## TG 55:4

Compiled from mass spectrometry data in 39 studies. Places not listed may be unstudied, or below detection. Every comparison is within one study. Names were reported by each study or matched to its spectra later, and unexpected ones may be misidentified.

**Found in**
- blood plasma (Homo sapiens): 5 studies
- liver (Mus musculus): 5 studies
- blood serum (Homo sapiens): 4 studies
- subcutaneous adipose tissue (Homo sapiens): 3 studies
- visceral adipose tissue (Homo sapiens): 2 studies
- blood plasma (Mus musculus): 2 studies
- kidney (Mus musculus): 2 studies
- sciatic nerve (Mus musculus): 2 studies
- cerebral cortex (Mus musculus): 2 studies
- blood plasma (Rattus norvegicus): 2 studies
- adipocytes (Homo sapiens): 1 study
- Huh7 cells (Homo sapiens): 1 study
- Huh-7 Lok cells (Homo sapiens): 1 study
- liver (Homo sapiens): 1 study
- aortic valve (Homo sapiens): 1 study
- Hep3B cells (Homo sapiens): 1 study
- heart (Mus musculus): 1 study
- macrophages (Mus musculus): 1 study
- epididymal adipose tissue (Mus musculus): 1 study
- skeletal muscle (Mus musculus): 1 study
- cecum (Mus musculus): 1 study
- cecum (Mus musculus with Bacteroides thetaiotaomicron): 1 study
- retina (Mus musculus): 1 study
- inguinal adipose tissue (Mus musculus): 1 study
- perigonadal adipose tissue (Mus musculus): 1 study
- feces (Mus musculus): 1 study
- supraspinatus muscle (Rattus norvegicus): 1 study
- colon (Rattus norvegicus): 1 study
- intestinal neoplasm (Rattus norvegicus): 1 study
- blood serum (Rattus norvegicus): 1 study
- gastrocnemius muscle (Rattus norvegicus): 1 study
- heart (Rattus norvegicus): 1 study
- kidney (Rattus norvegicus): 1 study
- lung (Rattus norvegicus): 1 study
- liver (Rattus norvegicus): 1 study

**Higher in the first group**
- diabetic (type 1 diabetes) vs non-diabetic — plasma of 36-week-old non-obese diabetic (NOD) mice — 2.3× (n=30)
- oleic acid (24 h) vs basal medium, in wild-type PNPLA3 cells — human Hep3B cells expressing wild-type PNPLA3 — 2.3× (n=12)
- oleic acid (24 h) vs basal medium, in PNPLA3(I148M) cells — human Hep3B cells expressing PNPLA3(I148M) — 2× (n=12)

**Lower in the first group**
- 8 weeks of endurance training vs sedentary control — heart of adult male F344 rats — 2.4× (n=5)
- macrophage Hif1a knockout vs wild type, maternal high-fat diet and control diet for offspring — liver of adult male C57BL/6 mice — 23× (n=5)